Title: DnaJ homolog subfamily C member 8 (DNAJC8) in Homo sapiens [O75937] (entries 1 to 247 of 989)

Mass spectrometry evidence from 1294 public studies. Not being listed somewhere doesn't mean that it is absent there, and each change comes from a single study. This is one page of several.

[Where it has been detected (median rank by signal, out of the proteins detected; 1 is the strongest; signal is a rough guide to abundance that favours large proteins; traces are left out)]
• K029A cells; no. 190 of 6600 (1 study)
• CHME3 cells; no. 160 of 3800 (1 study)
• chorionic villus; no. 94 of 680 (1 study)
• pericytes (Homo sapiens with Severe acute respiratory syndrome coronavirus 2); no. 340 of 6500 (1 study)
• MDA-MB-436 cells; no. 170 of 1600 (1 study)
• telencephalic organoids; no. 330 of 5900 (1 study)
• pericytes (Homo sapiens with Human immunodeficiency virus 1 with Severe acute respiratory syndrome coronavirus 2); no. 350 of 6500 (1 study)
• neural retina; no. 130 of 810 (1 study)
• BLM cells; no. 420 of 7700 (1 study)
• LNCaP AI cells; no. 400 of 6700 (1 study)
• KM12C cells; no. 440 of 6800 (1 study)
• CD34+ hematopoietic stem/progenitor cells; no. 450 of 7000 (1 study)
• RC-K8 cells; no. 500 of 7800 (1 study)
• mobilized peripheral blood CD34+ cells; no. 520 of 8300 (1 study)
• U1 cells (Homo sapiens with Human immunodeficiency virus 1); no. 460 of 6400 (1 study)
• head and neck squamous cell carcinoma tumor; no. 570 of 9200 (1 study)
• osteosarcoma cells; no. 510 of 7100 (1 study)
• leukemic stem/progenitor cells; no. 550 of 7800 (1 study)
• double-positive cells; no. 480 of 5800 (1 study)
• MD55A3 cells; no. 550 of 7700 (1 study)
• 293T cells (Homo sapiens with Severe acute respiratory syndrome coronavirus 2); no. 550 of 7600 (1 study)
• neurons; no. 480 of 5800 (1 study)
• KCNR cells; no. 600 of 8700 (1 study)
• KM12SM cells; no. 530 of 6700 (1 study)
• OCI cells; no. 360 of 2900 (1 study)
• NT2 cells; no. 530 of 6100 (2 studies, 460 to 590)
• BeWo b30 cells; no. 430 of 4000 (1 study)
• PL-21 cells; no. 510 of 5700 (1 study)
• HCT-15 cells; no. 530 of 5900 (2 studies, 87 to 970)
• NT2-D1 cells; no. 480 of 4800 (1 study)
• NCI-H23 cells; no. 520 of 5400 (2 studies, 370 to 660)
• HEL92.1.7 cells; no. 540 of 5800 (1 study)
• peripheral blood mononuclear cells; no. 550 of 5900 (5 studies, 480 to 640)
• UT-7 cells; no. 540 of 5900 (1 study)
• stem cell-derived islets; no. 490 of 4700 (1 study)
• hematopoietic stem cells; no. 420 of 3500 (1 study)
• Ewing sarcoma cells; no. 620 of 7300 (1 study)
• SaOS-2 cells; no. 530 of 5400 (2 studies, 160 to 910)
• MM6 cells; no. 560 of 5900 (1 study)
• hESC-derived organoids; no. 630 of 7200 (1 study)
• neuroblastoma cells; no. 460 of 3800 (1 study)
• embryoid bodies; no. 640 of 7200 (1 study)
• fibroblasts (Homo sapiens with Human betaherpesvirus 5); no. 620 of 6900 (1 study)
• regulatory T cells; no. 420 of 3100 (1 study)
• SK-N-SH cells (Homo sapiens with Severe acute respiratory syndrome coronavirus 2); no. 510 of 4600 (1 study)
• CD3+ T cells; no. 420 of 3100 (1 study)
• Mast97 cells; no. 710 of 8700 (1 study)
• MAST109 cells; no. 710 of 8700 (1 study)
• SK-MEL-147 cells; no. 690 of 8000 (1 study)
• HLE-B3 cells; no. 530 of 4600 (1 study)
• Hep3B2.1-7 cells; no. 630 of 6600 (1 study)
• HEK293T cells (Homo sapiens with Severe acute respiratory syndrome coronavirus 2); no. 570 of 5200 (1 study)
• Merkel cell carcinoma xenograft tumor (Homo sapiens with Mus musculus); no. 810 of 11000 (1 study)
• naive B cells; no. 450 of 3300 (2 studies, 310 to 600)
• 451Lu cells; no. 500 of 4000 (1 study)
• Mono-Mac-6 cells; no. 610 of 6000 (1 study)
• AC16 cells (Homo sapiens with Severe acute respiratory syndrome coronavirus 2); no. 520 of 4400 (1 study)
• conventional CD4+ T cells; no. 430 of 3000 (1 study)
• aortic valve; no. 490 of 3800 (1 study)
• Flp-In 293 cells; no. 700 of 7700 (1 study)
• B cells; no. 440 of 2900 (3 studies, 340 to 1100)
• Huh7 xenograft tumor (Homo sapiens with Mus musculus); no. 540 of 4400 (1 study)
• OCI-AML5 cells; no. 620 of 5900 (1 study)
• CD4+CCR6+ T cells; no. 580 of 5000 (1 study)
• Huh7 cells (Homo sapiens with SARS coronavirus); no. 660 of 6500 (1 study)
• JeKo-1 cells; no. 620 of 5500 (1 study)
• thymus; no. 460 of 3100 (1 study)
• LPS141 cells; no. 680 of 6600 (1 study)
• pericytes; no. 680 of 6500 (1 study)
• peripheral blood AML blasts; no. 630 of 5500 (1 study)
• BEAS-2B cells; no. 610 of 5100 (2 studies, 380 to 830)
• HEK293 Flp-In cells; no. 780 of 8400 (1 study)
• mammary epithelial and breast cancer cell lines; no. 560 of 4300 (1 study)
• BT-549 cells; no. 720 of 7000 (3 studies, 260 to 1100)
• SNU-423 cells; no. 700 of 6600 (1 study)
• KM12L4a cells; no. 650 of 5600 (1 study)
• HEK293T cells; no. 600 of 4700 (48 studies, middle half 470 to 970)
• HaCaT cells (Homo sapiens with Human alphaherpesvirus 1); no. 670 of 5800 (1 study)
• SiHa cells (Homo sapiens with Human papillomavirus type 16); no. 550 of 3900 (1 study)
• dermal microvascular endothelial cells; no. 720 of 6700 (2 studies, 590 to 860)
• OMM2.5 cells; no. 510 of 3400 (1 study)
• MOLT-4 cells; no. 660 of 5600 (2 studies, 450 to 870)
• stem cell-derived cerebral organoids; no. 660 of 5600 (1 study)
• LS180 cells; no. 930 of 11000 (1 study)
• patient-derived glioblastoma cells; no. 570 of 4100 (1 study)
• KG-1a cells; no. 700 of 6000 (1 study)
• neural progenitor cells; no. 690 of 5700 (5 studies, 560 to 870)
• TIG-3 cells; no. 750 of 6700 (1 study)
• 293T cells; no. 670 of 5400 (2 studies, 570 to 780)
• OCI-Ly1 cells; no. 820 of 7900 (1 study)
• iPSC-derived retinal pigment epithelium; no. 800 of 7600 (1 study)
• Ishikawa cells; no. 680 of 5400 (2 studies, 480 to 870)
• chronic lymphocytic leukemia cells; no. 570 of 3800 (3 studies, 560 to 760)
• WM239A cells; no. 780 of 7200 (1 study)
• H460 cells; no. 650 of 4800 (2 studies, 580 to 710)
• HUVEC-CS cells; no. 730 of 5900 (1 study)
• A549-ACE2 cells; no. 710 of 5700 (3 studies, 500 to 1600)
• OSU-CLL cells; no. 280 of 840 (1 study)
• 1321N1 cells; no. 990 of 11000 (1 study)
• SKM-1 cells; no. 740 of 6000 (1 study)
• U937 cells; no. 700 of 5400 (6 studies, 330 to 850)
• umbilical cord blood; no. 450 of 2200 (1 study)
• ME-1 cells; no. 730 of 5800 (1 study)
• ARPE-19 cells; no. 780 of 6600 (2 studies, 740 to 830)
• KG-1 cells; no. 750 of 6000 (1 study)
• PLB-985 cells; no. 740 of 5900 (1 study)
• RPMI-8226 cells; no. 680 of 4900 (3 studies, 660 to 1600)
• H1792 cells; no. 530 of 2900 (1 study)
• OCI-AML2 cells; no. 710 of 5200 (2 studies, 690 to 740)
• SW480 and SW620 cells; no. 600 of 3700 (1 study)
• AMO-1 cells; no. 620 of 3900 (2 studies, 520 to 730)
• SEM cells; no. 900 of 8100 (1 study)
• differentiated neural progenitor cells; no. 760 of 5900 (1 study)
• U2OS cells; no. 760 of 5900 (16 studies, middle half 700 to 1200)
• HEK293 cells; no. 740 of 5500 (52 studies, middle half 520 to 1100)
• giant cell tumor of bone cells; no. 840 of 7000 (1 study)
• SW1990 cells; no. 840 of 7000 (1 study)
• DU145 cells; no. 790 of 6200 (2 studies, 400 to 1200)
• Flp-In T-REx 293 cells; no. 920 of 8300 (1 study)
• outer foreskin; no. 250 of 600 (1 study)
• EOL-1 cells; no. 770 of 5900 (1 study)
• SK-MEL-2 cells; no. 820 of 6600 (1 study)
• RKO cells; no. 740 of 5200 (9 studies, middle half 550 to 900)
• ChiPS4 cells; no. 640 of 3900 (1 study)
• SIG-M5 cells; no. 790 of 5800 (1 study)
• OECM-1 cells; no. 840 of 6700 (1 study)
• A431 cells; no. 810 of 6200 (4 studies, 580 to 1400)
• SK-MEL-239 cells; no. 710 of 4700 (1 study)
• GP2d cells; no. 820 of 6200 (1 study)
• Jurkat cells; no. 800 of 5900 (18 studies, middle half 720 to 930)
• MV4-11 cells; no. 830 of 6300 (6 studies, 360 to 970)
• HK-2 cells (Homo sapiens with Severe acute respiratory syndrome coronavirus 2); no. 690 of 4300 (1 study)
• pancreatic cancer cell lines; no. 630 of 3500 (1 study)
• embryonic stem cells; no. 900 of 7100 (6 studies, 380 to 1900)
• A549-ACE2 cells (Homo sapiens with Severe acute respiratory syndrome coronavirus 2); no. 810 of 5700 (3 studies, 510 to 1600)
• T2 cells; no. 740 of 4700 (1 study)
• HEL cells; no. 800 of 5500 (1 study)
• pancreatic tumor; no. 980 of 8200 (2 studies, 950 to 1000)
• prostate cancer cells; no. 900 of 7100 (3 studies, 630 to 2800)
• pluripotent stem cells; no. 810 of 5600 (1 study)
• PANC-1 and stellate cell co-culture; no. 510 of 2200 (1 study)
• iPSC-derived podocytes; no. 640 of 3400 (1 study)
• VCaP cells; no. 870 of 6300 (2 studies, 790 to 940)
• Burkitt lymphoma tumor; no. 770 of 4900 (1 study)
• trophectoderm-like cells; no. 1000 of 8600 (1 study)
• OVCAR-8 cells; no. 860 of 6000 (3 studies, 820 to 950)
• MM.1S cells; no. 830 of 5600 (8 studies, middle half 710 to 1000)
• MOLM-13 cells; no. 970 of 7600 (2 studies, 820 to 1100)
• SUM159PT cells; no. 830 of 5500 (5 studies, 630 to 1500)
• SKOV3-IP1 cells; no. 890 of 6300 (1 study)
• inner foreskin; no. 270 of 580 (1 study)
• vertebra; no. 850 of 5700 (1 study)
• AML blasts; no. 850 of 5800 (2 studies, 660 to 1000)
• microglia; no. 960 of 7200 (1 study)
• NALM-6 cells; no. 1000 of 8100 (1 study)
• HT-1080 cells; no. 800 of 5000 (5 studies, 760 to 2100)
• IGROV1 cells; no. 810 of 5200 (1 study)
• Kasumi-1 cells; no. 760 of 4500 (3 studies, 670 to 770)
• H9 embryonic stem cells; no. 760 of 4600 (1 study)
• iPSC-derived neural cells; no. 1000 of 8300 (1 study)
• EBC-1 cells; no. 800 of 5000 (2 studies, 490 to 1100)
• SU-DIPGXIII cells; no. 580 of 2600 (1 study)
• CD34+ bone marrow cells; no. 730 of 4100 (1 study)
• RS4;11 cells; no. 880 of 5800 (1 study)
• OPM-2 cells; no. 1000 of 8100 (1 study)
• mesenchymal stem cells; no. 910 of 6300 (3 studies, 530 to 2300)
• tumor; no. 910 of 6200 (1 study)
• MCF7 and T47D cells; no. 1000 of 7400 (1 study)
• Calu-3 cells (Homo sapiens with Severe acute respiratory syndrome coronavirus 2); no. 1000 of 7400 (3 studies, 600 to 1600)
• OCI-AML3 cells; no. 770 of 4300 (3 studies, 590 to 1000)
• lymphoma cell lines; no. 1100 of 9100 (1 study)
• KYSE-270 cells; no. 1100 of 8300 (1 study)
• cultured cancer cells; no. 1100 of 8300 (1 study)
• induced pluripotent stem cells; no. 980 of 7000 (20 studies, middle half 880 to 1300)
• cervical squamous cell carcinoma cells; no. 930 of 6300 (1 study)
• pancreatic cancer cells; no. 930 of 6300 (3 studies, 760 to 1200)
• naive T cells; no. 860 of 5400 (1 study)
• K562 cells; no. 900 of 5900 (22 studies, middle half 610 to 1100)
• EA.hy926 cells; no. 1000 of 7900 (2 studies, 920 to 1200)
• T-REx-293 cells; no. 990 of 7100 (2 studies, 960 to 1000)
• H1975 cells; no. 650 of 3000 (1 study)
• A2780 cells; no. 920 of 6100 (4 studies, 780 to 1200)
• Panc-1 cells; no. 890 of 5600 (8 studies, middle half 740 to 960)
• SD-1 cells; no. 900 of 5700 (1 study)
• fibroblasts (Homo sapiens with human cytomegalovirus); no. 970 of 6600 (1 study)
• brain endothelial cells; no. 1100 of 8500 (1 study)
• MEG-01 cells; no. 1000 of 7300 (2 studies, 910 to 1100)
• SK-MEL-28 cells; no. 1000 of 7000 (2 studies, 980 to 1000)
• NB4 cells; no. 860 of 4900 (2 studies, 700 to 1000)
• kidney tubular epithelial cells; no. 1200 of 9200 (1 study)
• AML cells; no. 930 of 5800 (4 studies, 230 to 1900)
• ventricular zone; no. 620 of 2600 (1 study)
• iPSC-derived astrocytes (Homo sapiens with JC polyomavirus); no. 1100 of 7600 (1 study)
• peripheral blood leukocytes; no. 780 of 4100 (1 study)
• brain organoids (Homo sapiens with Oropouche virus); no. 890 of 5200 (1 study)
• Huh7 cells (Homo sapiens with Severe acute respiratory syndrome coronavirus 2); no. 950 of 5900 (2 studies, 770 to 1100)
• WPMY-1 cells; no. 690 of 3100 (1 study)
• skin-derived mast cells; no. 800 of 4100 (1 study)
• memory T cells; no. 930 of 5500 (1 study)
• AC16 cells; no. 1000 of 6500 (2 studies, 930 to 1100)
• imBMEP-A cells; no. 740 of 3500 (1 study)
• endothelial colony forming cells; no. 1100 of 8300 (1 study)
• KURAMOCHI cells; no. 900 of 5100 (1 study)
• SU.86.86 cells; no. 1100 of 7900 (1 study)
• HFFF2 cells (Homo sapiens with Human betaherpesvirus 5); no. 1000 of 6800 (1 study)
• pancreatic neuroendocrine neoplasm; no. 1100 of 7000 (1 study)
• SNU-C5 cells (Homo sapiens with Escherichia coli); no. 1200 of 9100 (1 study)
• Expi293F cells; no. 740 of 3400 (1 study)
• iPSC-derived myoblasts; no. 960 of 5700 (1 study)
• A1847 cells; no. 840 of 4400 (1 study)
• NLF cells; no. 760 of 3600 (1 study)
• HT-29 cells; no. 1100 of 7500 (5 studies, 900 to 1900)
• luminal progenitor cells; no. 980 of 5800 (1 study)
• endometrial stromal cells; no. 460 of 1300 (1 study)
• SW480 cells; no. 1100 of 6700 (8 studies, middle half 930 to 1100)
• HepAD38 cells; no. 850 of 4400 (1 study)
• HL-60 cells; no. 940 of 5400 (5 studies, 480 to 1200)
• T-ALL cells; no. 890 of 4800 (2 studies, 850 to 940)
• peripheral blood leukemia cells; no. 970 of 5600 (3 studies, 610 to 970)
• glioblastoma cells; no. 1000 of 6400 (5 studies, 550 to 2900)
• Huh7 cells; no. 1100 of 7300 (10 studies, middle half 910 to 1600)
• kidney endothelial cells; no. 1200 of 8500 (1 study)
• HAP1 cells; no. 1100 of 7000 (12 studies, middle half 860 to 1500)
• LUHMES cells; no. 900 of 4700 (2 studies, 250 to 1500)
• metastatic pancreatic ductal adenocarcinoma tumor; no. 1100 of 7000 (1 study)
• SW620 cells; no. 930 of 5000 (6 studies, 500 to 1400)
• CD4+ T cells; no. 940 of 5200 (4 studies, 610 to 1800)
• choroid plexus organoids; no. 1000 of 6300 (1 study)
• SNU-C5 cells; no. 1200 of 8000 (1 study)
• aortic endothelial cells; no. 1000 of 6100 (2 studies, 750 to 1300)
• A375 cells; no. 1000 of 5800 (15 studies, middle half 960 to 1100)
• intermediate monocytes; no. 850 of 4100 (1 study)
• mesangial cells; no. 1100 of 6800 (1 study)
• monocytes; no. 720 of 3000 (3 studies, 500 to 950)
• gastric cancer cell lines; no. 1200 of 7500 (1 study)
• HFFF-TERT fibroblasts; no. 1100 of 6900 (2 studies, 690 to 1500)
• hTERT RPE-1 cells; no. 1100 of 7100 (3 studies, 1100 to 1200)
• SK-N-BE(2) cells; no. 1100 of 6600 (2 studies, 950 to 1200)
• neural stem cells; no. 1200 of 8400 (2 studies, 990 to 1500)
• SCC-25 cells; no. 760 of 3300 (1 study)
• LGG275 astrocytoma cells; no. 980 of 5300 (1 study)
• cortical plate; no. 680 of 2600 (1 study)
• MDA-MB-415 cells; no. 860 of 4000 (1 study)
• HCT116 cells; no. 960 of 5100 (34 studies, middle half 740 to 1300)
• cerebral organoids; no. 1000 of 5700 (8 studies, middle half 670 to 1600)
• Calu-3 cells; no. 1200 of 7400 (2 studies, 870 to 1500)
• LP-1 cells; no. 1200 of 8100 (1 study)